**Trypanosoma cruzi C4B63_21g56 (Putative nucleoside phosphorylase)**

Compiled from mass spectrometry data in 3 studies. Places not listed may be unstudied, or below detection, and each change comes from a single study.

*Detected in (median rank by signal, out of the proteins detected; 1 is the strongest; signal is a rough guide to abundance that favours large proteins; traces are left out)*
- cultured cells: no. 120 of 3200 (1 study)
- cultured cells (Trypanosoma cruzi with Rattus norvegicus): no. 220 of 3100 (1 study)
- trypomastigotes: no. 320 of 2300 (1 study)

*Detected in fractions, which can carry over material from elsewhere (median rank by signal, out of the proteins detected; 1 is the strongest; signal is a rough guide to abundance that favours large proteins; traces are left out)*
- cultured cells, soluble fraction: no. 290 of 2000 (1 study)

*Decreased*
- Trypanosoma cruzi Sylvio X10 amastigotes purified from infected H9-C2 cardiomyocyte cultures vs Trypanosoma cruzi Sylvio X10 epimastigotes from axenic culture | amastigotes vs epimastigotes | 1.4x (n=4)
- Trypanosoma cruzi Sylvio X10 cell culture-derived trypomastigotes from infected H9-C2 cardiomyocyte cultures vs Trypanosoma cruzi Sylvio X10 epimastigotes from axenic culture | cell-derived trypomastigotes vs epimastigotes | 2.3x (n=4)